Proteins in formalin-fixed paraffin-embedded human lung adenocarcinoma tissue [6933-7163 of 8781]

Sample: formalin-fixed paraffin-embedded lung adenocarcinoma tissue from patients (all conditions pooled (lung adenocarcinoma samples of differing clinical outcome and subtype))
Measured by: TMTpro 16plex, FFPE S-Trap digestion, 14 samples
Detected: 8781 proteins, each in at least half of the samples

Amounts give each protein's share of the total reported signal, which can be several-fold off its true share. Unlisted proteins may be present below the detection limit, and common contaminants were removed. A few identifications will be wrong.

SLC25A33 – Solute carrier family 25 member 33 [Q9BSK2] [5.7 ppm]
CMC2 – COX assembly mitochondrial protein 2 homolog [Q9NRP2] [5.7 ppm]
CCR1 – C-C chemokine receptor type 1 [P32246] [5.7 ppm]
SAMD4A – Protein Smaug homolog 1 [Q9UPU9] [5.7 ppm]
CDK2AP2 – Cyclin-dependent kinase 2-associated protein 2 [O75956] [5.7 ppm]
MAP3K4 – Mitogen-activated protein kinase kinase kinase 4 [Q9Y6R4] [5.7 ppm]
FBXL12 – F-box/LRR-repeat protein 12 [Q9NXK8] [5.7 ppm]
ALG6 – Dolichyl pyrophosphate Man9GlcNAc2 alpha-1,3-glucosyltransferase [Q9Y672] [5.7 ppm]
MT-ND1 – NADH-ubiquinone oxidoreductase chain 1 [P03886] [5.7 ppm]
C8orf33 – UPF0488 protein C8orf33 [Q9H7E9] [5.7 ppm]
SLC11A2 – Natural resistance-associated macrophage protein 2 [P49281] [5.7 ppm, seen in 11 of 14]
ARL14EP – ARL14 effector protein [Q8N8R7] [5.7 ppm]
KMT2B – Histone-lysine N-methyltransferase 2B [Q9UMN6] [5.7 ppm]
PABPN1 – Polyadenylate-binding protein 2 [Q86U42] [5.7 ppm]
RGS14 – Regulator of G-protein signaling 14 [O43566] [5.7 ppm, seen in 11 of 14]
P2RX7 – P2X purinoceptor 7 [Q99572] [5.7 ppm]
TMEM9 – Proton-transporting V-type ATPase complex assembly regulator TMEM9 [Q9P0T7] [5.7 ppm]
MTRR – Methionine synthase reductase [Q9UBK8] [5.7 ppm, seen in 11 of 14]
IGHV1-3 – Immunoglobulin heavy variable 1-3 [A0A0C4DH29] [5.7 ppm, seen in 10 of 14]
RASAL2 – Ras GTPase-activating protein nGAP [Q9UJF2] [5.6 ppm]
CDKL5 – Cyclin-dependent kinase-like 5 [O76039] [5.6 ppm]
ERCC5 – DNA excision repair protein ERCC-5 [P28715] [5.6 ppm]
CBX6 – Chromobox protein homolog 6 [O95503] [5.6 ppm, seen in 7 of 14]
ZNF652 – Zinc finger protein 652 [Q9Y2D9] [5.6 ppm, seen in 11 of 14]
DUSP22 – Dual specificity protein phosphatase 22 [Q9NRW4] [5.6 ppm, seen in 10 of 14]
FAM83A – Protein FAM83A [Q86UY5] [5.6 ppm, seen in 11 of 14]
PEX10 – Peroxisome biogenesis factor 10 [O60683] [5.6 ppm, seen in 11 of 14]
PUS10 – tRNA pseudouridine synthase Pus10 [Q3MIT2] [5.6 ppm, seen in 11 of 14]
KLHL22 – Kelch-like protein 22 [Q53GT1] [5.6 ppm]
PTPRM – Receptor-type tyrosine-protein phosphatase mu [P28827] [5.6 ppm]
ZBED1 – E3 SUMO-protein ligase ZBED1 [O96006] [5.6 ppm]
SPATS2L – SPATS2-like protein [Q9NUQ6] [5.6 ppm]
HEPH – Hephaestin [Q9BQS7] [5.6 ppm]
BICRA – BRD4-interacting chromatin-remodeling complex-associated protein [Q9NZM4] [5.6 ppm]
SLC25A32 – Solute carrier family 25 member 32 [Q9H2D1] [5.6 ppm, seen in 7 of 14]
PHF20L1 – PHD finger protein 20-like protein 1 [A8MW92] [5.6 ppm]
SLC35E1 – Solute carrier family 35 member E1 [Q96K37] [5.6 ppm]
PRKD1 – Serine/threonine-protein kinase D1 [Q15139] [5.6 ppm, seen in 11 of 14]
NAA40 – N-alpha-acetyltransferase 40 [Q86UY6] [5.6 ppm]
RFK – Riboflavin kinase [Q969G6] [5.6 ppm]
SLC39A6 – Zinc transporter ZIP6 [Q13433] [5.6 ppm]
CDH6 – Cadherin-6 [P55285] [5.5 ppm]
ATP11C – Phospholipid-transporting ATPase IG [Q8NB49] [5.5 ppm]
IGF2BP1 – Insulin-like growth factor 2 mRNA-binding protein 1 [Q9NZI8] [5.5 ppm]
TRIM41 – E3 ubiquitin-protein ligase TRIM41 [Q8WV44] [5.5 ppm, seen in 7 of 14]
ZMIZ1 – Zinc finger MIZ domain-containing protein 1 [Q9ULJ6] [5.5 ppm]
SUPT20H – Transcription factor SPT20 homolog [Q8NEM7] [5.5 ppm]
RSPRY1 – RING finger and SPRY domain-containing protein 1 [Q96DX4] [5.5 ppm, seen in 11 of 14]
SMUG1 – Single-strand selective monofunctional uracil DNA glycosylase [Q53HV7] [5.5 ppm]
SLC17A7 – Vesicular glutamate transporter 1 [Q9P2U7] [5.5 ppm]
OAF – Out at first protein homolog [Q86UD1] [5.5 ppm]
ABCC10 – ATP-binding cassette sub-family C member 10 [Q5T3U5] [5.5 ppm]
PHACTR2 – Phosphatase and actin regulator 2 [O75167] [5.5 ppm]
FCGR3A – Low affinity immunoglobulin gamma Fc region receptor III-A [P08637] [5.5 ppm]
TATDN3 – Deoxyribonuclease TATDN3 [Q17R31] [5.5 ppm]
PMS2 – Mismatch repair endonuclease PMS2 [P54278] [5.5 ppm]
RSL24D1 – Probable ribosome biogenesis protein RLP24 [Q9UHA3] [5.5 ppm]
CFAP36 – Cilia- and flagella-associated protein 36 [Q96G28] [5.5 ppm]
GON7 – EKC/KEOPS complex subunit GON7 [Q9BXV9] [5.5 ppm]
GABARAPL1 – Gamma-aminobutyric acid receptor-associated protein-like 1 [Q9H0R8] [5.5 ppm, seen in 10 of 14]
GZMM – Granzyme M [P51124] [5.5 ppm, seen in 11 of 14]
KLHL12 – Kelch-like protein 12 [Q53G59] [5.5 ppm, seen in 11 of 14]
ASPA – Aspartoacylase [P45381] [5.5 ppm]
SCAI – Protein SCAI [Q8N9R8] [5.5 ppm]
SGK3 – Serine/threonine-protein kinase Sgk3 [Q96BR1] [5.5 ppm, seen in 11 of 14]
RPP14 – Ribonuclease P protein subunit p14 [O95059] [5.5 ppm, seen in 7 of 14]
KLF13 – Krueppel-like factor 13 [Q9Y2Y9] [5.5 ppm]
C5orf22 – UPF0489 protein C5orf22 [Q49AR2] [5.5 ppm]
TBC1D1 – TBC1 domain family member 1 [Q86TI0] [5.5 ppm]
RETREG2 – Reticulophagy regulator 2 [Q8NC44] [5.5 ppm]
SMARCD3 – SWI/SNF-related matrix-associated actin-dependent regulator of chromatin subfamily D member 3 [Q6STE5] [5.5 ppm, seen in 11 of 14]
SORCS2 – VPS10 domain-containing receptor SorCS2 [Q96PQ0] [5.5 ppm]
FDX2 – Ferredoxin-2, mitochondrial [Q6P4F2] [5.5 ppm]
MAPKAP1 – Target of rapamycin complex 2 subunit MAPKAP1 [Q9BPZ7] [5.4 ppm]
OSMR – Oncostatin-M-specific receptor subunit beta [Q99650] [5.4 ppm, seen in 11 of 14]
FOXP4 – Forkhead box protein P4 [Q8IVH2] [5.4 ppm, seen in 11 of 14]
CAMK4 – Calcium/calmodulin-dependent protein kinase type IV [Q16566] [5.4 ppm]
SPP1 – Osteopontin [P10451] [5.4 ppm, seen in 11 of 14]
TTC39A – Tetratricopeptide repeat protein 39A [Q5SRH9] [5.4 ppm]
CTSK – Cathepsin K [P43235] [5.4 ppm]
NTAN1 – Protein N-terminal asparagine amidohydrolase [Q96AB6] [5.4 ppm, seen in 7 of 14]
CCDC61 – Centrosomal protein CCDC61 [Q9Y6R9] [5.4 ppm]
NAPEPLD – N-acyl-phosphatidylethanolamine-hydrolyzing phospholipase D [Q6IQ20] [5.4 ppm]
LRIG1 – Leucine-rich repeats and immunoglobulin-like domains protein 1 [Q96JA1] [5.4 ppm]
PAN2 – PAN2-PAN3 deadenylation complex catalytic subunit PAN2 [Q504Q3] [5.4 ppm]
YJU2 – Splicing factor YJU2 [Q9BW85] [5.3 ppm]
MIGA1 – Mitoguardin 1 [Q8NAN2] [5.3 ppm]
SUZ12 – Polycomb protein SUZ12 [Q15022] [5.3 ppm]
FIP1L1 – Pre-mRNA 3'-end-processing factor FIP1 [Q6UN15] [5.3 ppm]
SH3RF1 – E3 ubiquitin-protein ligase SH3RF1 [Q7Z6J0] [5.3 ppm, seen in 11 of 14]
SMN1 – Survival motor neuron protein [Q16637] [5.3 ppm]
SLC39A4 – Zinc transporter ZIP4 [Q6P5W5] [5.3 ppm]
ARHGAP15 – Rho GTPase-activating protein 15 [Q53QZ3] [5.3 ppm, seen in 7 of 14]
GOLGA7B – Golgin subfamily A member 7B [Q2TAP0] [5.3 ppm, seen in 7 of 14]
TRIM24 – Transcription intermediary factor 1-alpha [O15164] [5.3 ppm]
CPNE8 – Copine-8 [Q86YQ8] [5.3 ppm]
OMD – Osteomodulin [Q99983] [5.3 ppm, seen in 11 of 14]
MTNAP1 – Mitochondrial nucleoid-associated protein 1 [Q9BSJ5] [5.3 ppm]
LRRN4 – Leucine-rich repeat neuronal protein 4 [Q8WUT4] [5.3 ppm]
INHBA – Inhibin beta A chain [P08476] [5.3 ppm]
SETMAR – Histone-lysine N-methyltransferase SETMAR [Q53H47] [5.3 ppm]
MCFD2 – Multiple coagulation factor deficiency protein 2 [Q8NI22] [5.3 ppm, seen in 11 of 14]
CIP2A – Protein CIP2A [Q8TCG1] [5.3 ppm, seen in 11 of 14]
MRPL35 – Large ribosomal subunit protein bL35m [Q9NZE8] [5.3 ppm]
KLK12 – Kallikrein-12 [Q9UKR0] [5.3 ppm, seen in 10 of 14]
CADPS – Calcium-dependent secretion activator 1 [Q9ULU8] [5.2 ppm]
PLEKHO1 – Pleckstrin homology domain-containing family O member 1 [Q53GL0] [5.2 ppm]
NOMO1 – BOS complex subunit NOMO1 [Q15155] [5.2 ppm, seen in 10 of 14]
HSBP1 – Heat shock factor-binding protein 1 [O75506] [5.2 ppm]
AMZ2 – Archaemetzincin-2 [Q86W34] [5.2 ppm]
PDE5A – cGMP-specific 3',5'-cyclic phosphodiesterase [O76074] [5.2 ppm]
PRSS22 – Brain-specific serine protease 4 [Q9GZN4] [5.2 ppm, seen in 11 of 14]
CASP9 – Caspase-9 [P55211] [5.2 ppm]
RAI14 – Ankycorbin [Q9P0K7] [5.2 ppm]
ACTN2 – Alpha-actinin-2 [P35609] [5.2 ppm, seen in 10 of 14]
STAG3 – Cohesin subunit SA-3 [Q9UJ98] [5.2 ppm, seen in 11 of 14]
UBE2D2 – Ubiquitin-conjugating enzyme E2 D2 [P62837] [5.2 ppm]
SRPX – Sushi repeat-containing protein SRPX [P78539] [5.2 ppm]
COA4 – Cytochrome c oxidase assembly factor 4 homolog, mitochondrial [Q9NYJ1] [5.2 ppm]
FAM210A – Protein FAM210A [Q96ND0] [5.2 ppm, seen in 7 of 14]
NOL12 – Nucleolar protein 12 [Q9UGY1] [5.2 ppm]
IFT140 – Intraflagellar transport protein 140 homolog [Q96RY7] [5.2 ppm]
GNLY – Granulysin [P22749] [5.2 ppm, seen in 11 of 14]
SHANK3 – SH3 and multiple ankyrin repeat domains protein 3 [Q9BYB0] [5.2 ppm]
INO80E – INO80 complex subunit E [Q8NBZ0] [5.2 ppm]
COL4A3 – Collagen alpha-3(IV) chain [Q01955] [5.2 ppm]
CALCA – Calcitonin [P01258] [5.2 ppm, seen in 10 of 14]
PPT2 – Lysosomal thioesterase PPT2 [Q9UMR5] [5.2 ppm]
HECW2 – E3 ubiquitin-protein ligase HECW2 [Q9P2P5] [5.2 ppm]
PALM3 – Paralemmin-3 [A6NDB9] [5.1 ppm, seen in 11 of 14]
COMMD6 – COMM domain-containing protein 6 [Q7Z4G1] [5.1 ppm]
DNLZ – DNL-type zinc finger protein [Q5SXM8] [5.1 ppm, seen in 11 of 14]
GRID2 – Glutamate receptor ionotropic, delta-2 [O43424] [5.1 ppm, seen in 11 of 14]
NUDT6 – Nucleoside diphosphate-linked moiety X motif 6 [P53370] [5.1 ppm]
RGS3 – Regulator of G-protein signaling 3 [P49796] [5.1 ppm]
IGHV3-23 – Immunoglobulin heavy variable 3-23 [P01764] [5.1 ppm]
GIT2 – ARF GTPase-activating protein GIT2 [Q14161] [5.1 ppm]
AFF4 – AF4/FMR2 family member 4 [Q9UHB7] [5.1 ppm]
NFKBIE – NF-kappa-B inhibitor epsilon [O00221] [5.1 ppm]
TBL1X – F-box-like/WD repeat-containing protein TBL1X [O60907] [5.1 ppm]
BLM – RecQ-like DNA helicase BLM [P54132] [5.1 ppm, seen in 11 of 14]
SH3BP2 – SH3 domain-binding protein 2 [P78314] [5.1 ppm, seen in 10 of 14]
USP22 – Ubiquitin carboxyl-terminal hydrolase 22 [Q9UPT9] [5.1 ppm, seen in 7 of 14]
GLCCI1 – Glucocorticoid-induced transcript 1 protein [Q86VQ1] [5.1 ppm, seen in 11 of 14]
ATN1 – Atrophin-1 [P54259] [5.1 ppm, seen in 7 of 14]
PAG1 – Phosphoprotein associated with glycosphingolipid-enriched microdomains 1 [Q9NWQ8] [5.1 ppm, seen in 10 of 14]
BRD9 – Bromodomain-containing protein 9 [Q9H8M2] [5.1 ppm]
ARK2N – Protein ARK2N [Q96B23] [5.1 ppm]
DDX19B – ATP-dependent RNA helicase DDX19B [Q9UMR2] [5.1 ppm]
SLC37A4 – Glucose-6-phosphate exchanger SLC37A4 [O43826] [5.1 ppm]
TTYH1 – Protein tweety homolog 1 [Q9H313] [5.1 ppm]
TYMS – Thymidylate synthase [P04818] [5.1 ppm]
TRPT1 – tRNA 2'-phosphotransferase 1 [Q86TN4] [5.1 ppm]
NT5C1A – Cytosolic 5'-nucleotidase 1A [Q9BXI3] [5.1 ppm, seen in 11 of 14]
ITPRIPL2 – Inositol 1,4,5-trisphosphate receptor-interacting protein-like 2 [Q3MIP1] [5.1 ppm]
EPG5 – Ectopic P granules protein 5 homolog [Q9HCE0] [5.1 ppm]
YIF1B – Protein YIF1B [Q5BJH7] [5.1 ppm]
MKNK1 – MAP kinase-interacting serine/threonine-protein kinase 1 [Q9BUB5] [5 ppm]
SARM1 – NAD(+) hydrolase SARM1 [Q6SZW1] [5 ppm, seen in 10 of 14]
UNC93B1 – Protein unc-93 homolog B1 [Q9H1C4] [5 ppm]
SARAF – Store-operated calcium entry-associated regulatory factor [Q96BY9] [5 ppm]
TSC22D3 – TSC22 domain family protein 3 [Q99576] [5 ppm, seen in 11 of 14]
MED26 – Mediator of RNA polymerase II transcription subunit 26 [O95402] [5 ppm, seen in 11 of 14]
GSDMA – Gasdermin-A [Q96QA5] [5 ppm]
UBA52 – Ubiquitin-ribosomal protein eL40 fusion protein [P62987] [5 ppm, seen in 10 of 14]
CXCL16 – C-X-C motif chemokine 16 [Q9H2A7] [5 ppm]
CACFD1 – Calcium channel flower homolog [Q9UGQ2] [5 ppm]
NFKBIL1 – NF-kappa-B inhibitor-like protein 1 [Q9UBC1] [5 ppm]
IFI44L – Interferon-induced protein 44-like [Q53G44] [5 ppm, seen in 11 of 14]
ADAM22 – Disintegrin and metalloproteinase domain-containing protein 22 [Q9P0K1] [5 ppm, seen in 10 of 14]
SCARB1 – Scavenger receptor class B member 1 [Q8WTV0] [5 ppm]
ADH7 – All-trans-retinol dehydrogenase [NAD(+)] ADH7 [P40394] [5 ppm, seen in 11 of 14]
HAUS1 – HAUS augmin-like complex subunit 1 [Q96CS2] [5 ppm]
CDK11B – Cyclin-dependent kinase 11B [P21127] [5 ppm]
MUC6 – Mucin-6 [Q6W4X9] [5 ppm, seen in 10 of 14]
LGI3 – Leucine-rich repeat LGI family member 3 [Q8N145] [5 ppm]
GRAMD2B – GRAM domain-containing protein 2B [Q96HH9] [5 ppm]
ZBTB20 – Zinc finger and BTB domain-containing protein 20 [Q9HC78] [5 ppm]
P0DOX6 – Immunoglobulin mu heavy chain [5 ppm]
IQGAP3 – Ras GTPase-activating-like protein IQGAP3 [Q86VI3] [5 ppm]
TIMM8B – Mitochondrial import inner membrane translocase subunit Tim8 B [Q9Y5J9] [5 ppm]
HACL1 – 2-hydroxyacyl-CoA lyase 1 [Q9UJ83] [5 ppm]
AGTPBP1 – Cytosolic carboxypeptidase 1 [Q9UPW5] [4.9 ppm]
MBIP – MAP3K12-binding inhibitory protein 1 [Q9NS73] [4.9 ppm]
FLRT3 – Leucine-rich repeat transmembrane protein FLRT3 [Q9NZU0] [4.9 ppm]
TDP1 – Tyrosyl-DNA phosphodiesterase 1 [Q9NUW8] [4.9 ppm]
NISCH – Nischarin [Q9Y2I1] [4.9 ppm, seen in 11 of 14]
SUPT7L – STAGA complex 65 subunit gamma [O94864] [4.9 ppm, seen in 11 of 14]
PKD2 – Polycystin-2 [Q13563] [4.9 ppm]
PPP2R3A – Serine/threonine-protein phosphatase 2A regulatory subunit B'' subunit alpha [Q06190] [4.9 ppm]
ATF2 – Cyclic AMP-dependent transcription factor ATF-2 [P15336] [4.9 ppm]
MED10 – Mediator of RNA polymerase II transcription subunit 10 [Q9BTT4] [4.9 ppm, seen in 10 of 14]
PRIM1 – DNA primase small subunit [P49642] [4.9 ppm]
FAIM – Fas apoptotic inhibitory molecule 1 [Q9NVQ4] [4.9 ppm, seen in 11 of 14]
MAP4K1 – Mitogen-activated protein kinase kinase kinase kinase 1 [Q92918] [4.9 ppm, seen in 11 of 14]
SUGT1 – Protein SGT1 homolog [Q9Y2Z0] [4.9 ppm, seen in 11 of 14]
EFNB1 – Ephrin-B1 [P98172] [4.9 ppm]
STX10 – Syntaxin-10 [O60499] [4.9 ppm]
FABP1 – Fatty acid-binding protein, liver [P07148] [4.9 ppm]
SST – Somatostatin [P61278] [4.9 ppm, seen in 7 of 14]
KCMF1 – E3 ubiquitin-protein ligase KCMF1 [Q9P0J7] [4.9 ppm]
ERCC1 – DNA excision repair protein ERCC-1 [P07992] [4.9 ppm]
FGF1 – Fibroblast growth factor 1 [P05230] [4.9 ppm]
LAT2 – Linker for activation of T-cells family member 2 [Q9GZY6] [4.9 ppm, seen in 11 of 14]
MTCL2 – Microtubule cross-linking factor 2 [O94964] [4.9 ppm]
HEATR6 – HEAT repeat-containing protein 6 [Q6AI08] [4.9 ppm]
ACTR6 – Actin-related protein 6 [Q9GZN1] [4.9 ppm]
TSR3 – 18S rRNA aminocarboxypropyltransferase [Q9UJK0] [4.9 ppm]
ARHGEF7 – Rho guanine nucleotide exchange factor 7 [Q14155] [4.9 ppm]
SNED1 – Sushi, nidogen and EGF-like domain-containing protein 1 [Q8TER0] [4.9 ppm, seen in 11 of 14]
TG – Thyroglobulin [P01266] [4.9 ppm, seen in 7 of 14]
CACUL1 – CDK2-associated and cullin domain-containing protein 1 [Q86Y37] [4.9 ppm]
CREBBP – CREB-binding protein [Q92793] [4.9 ppm]
PDCD2L – Programmed cell death protein 2-like [Q9BRP1] [4.9 ppm]
GNPTAB – N-acetylglucosamine-1-phosphotransferase subunits alpha/beta [Q3T906] [4.9 ppm]
IFRD2 – Interferon-related developmental regulator 2 [Q12894] [4.9 ppm]
LIMK2 – LIM domain kinase 2 [P53671] [4.9 ppm]
MZT2B – Mitotic-spindle organizing protein 2B [Q6NZ67] [4.9 ppm]
AP3M2 – AP-3 complex subunit mu-2 [P53677] [4.9 ppm]
NFX1 – Transcriptional repressor NF-X1 [Q12986] [4.8 ppm]
LZTS2 – Leucine zipper putative tumor suppressor 2 [Q9BRK4] [4.8 ppm]
MCRS1 – Microspherule protein 1 [Q96EZ8] [4.8 ppm]
TULP3 – Tubby-related protein 3 [O75386] [4.8 ppm]
RNF141 – RING finger protein 141 [Q8WVD5] [4.8 ppm]
ZNF800 – Zinc finger protein 800 [Q2TB10] [4.8 ppm]
ZDHHC6 – Palmitoyltransferase ZDHHC6 [Q9H6R6] [4.8 ppm]
PFKFB4 – 6-phosphofructo-2-kinase/fructose-2,6-bisphosphatase 4 [Q16877] [4.8 ppm, seen in 10 of 14]
FAM168A – Protein FAM168A [Q92567] [4.8 ppm]
TBPL1 – TATA box-binding protein-like 1 [P62380] [4.8 ppm]
SLC25A40 – Mitochondrial glutathione transporter SLC25A40 [Q8TBP6] [4.8 ppm]
LRRC25 – Leucine-rich repeat-containing protein 25 [Q8N386] [4.8 ppm]